Title: Ube2d2 (Ubiquitin-conjugating enzyme E2 D2), Rattus norvegicus [P62839]

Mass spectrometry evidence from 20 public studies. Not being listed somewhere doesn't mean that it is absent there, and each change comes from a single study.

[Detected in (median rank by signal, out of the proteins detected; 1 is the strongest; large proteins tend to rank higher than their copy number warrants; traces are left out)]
NR8383 cells: rank 380 of 6000 (1 study)
frontal cortex: rank 800 of 4800 (1 study)
thymus: rank 800 of 3800 (1 study)
kidney: rank 1200 of 7600 (2 studies, 1000 to 1400)
PC12 cells: rank 650 of 1900 (1 study)
lung: rank 1400 of 6400 (2 studies, 1200 to 1600)
cerebrospinal fluid: rank 580 of 990 (1 study)
brain: rank 1100 of 3200 (3 studies, 860 to 1200)
oligodendrocyte precursor cells: rank 1200 of 3400 (1 study)
heart: rank 970 of 2100 (3 studies, 840 to 4200)
INS-1E cells: rank 2300 of 10000 (1 study)
hippocampus: rank 2300 of 8000 (3 studies, 830 to 2500)
spermatids: rank 1900 of 4200 (1 study)
spermatocytes: rank 2000 of 4300 (1 study)
spleen: rank 1700 of 2600 (1 study)
INS-1 cells: rank 3000 of 4600 (1 study)
neurointermediate lobe of pituitary: rank 5200 of 7800 (1 study)

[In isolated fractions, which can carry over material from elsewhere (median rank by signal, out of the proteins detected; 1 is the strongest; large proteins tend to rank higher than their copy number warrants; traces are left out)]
INS-1E cells, cytoplasm: rank 1900 of 6800 (1 study)

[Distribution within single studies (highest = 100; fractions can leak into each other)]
testis 100, brain 78, heart 44, lung 31, down to liver 19
fractions of INS-1E cells: cytoplasm 100, whole 67, membranes 4, nucleus 4

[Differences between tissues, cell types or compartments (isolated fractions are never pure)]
membrane fraction vs total lysate, in Rattus norvegicus INS-1E cells: 19x lower (n=3)
nucleus vs total lysate, in Rattus norvegicus INS-1E cells: 18x lower (n=3)
liver vs brain, in Rattus norvegicus: 3.9x lower (n=8, technical repeats)